Oryza sativa Os04g0322100 Os04g0322100 protein

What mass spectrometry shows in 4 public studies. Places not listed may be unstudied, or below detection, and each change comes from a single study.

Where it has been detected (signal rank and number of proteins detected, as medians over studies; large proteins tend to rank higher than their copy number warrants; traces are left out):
shoot (Oryza sativa with Rhizoctonia solani) — #660 of 4300 (1 study)
seedling — #660 of 4200 (1 study)
shoot — #700 of 4300 (1 study)
leaf — #970 of 6800 (2 studies, 120 to 1800)

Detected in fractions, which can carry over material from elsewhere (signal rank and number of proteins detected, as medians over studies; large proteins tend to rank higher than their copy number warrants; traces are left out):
shoot, extracellular vesicles (Oryza sativa with Rhizoctonia solani) — #99 of 3300 (1 study)
shoot, extracellular vesicles — #370 of 3900 (1 study)

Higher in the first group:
150 mM NaCl (12 h) vs untreated, in leaves of two-week-old hydroponically grown rice plants: 1.6-fold (n=3)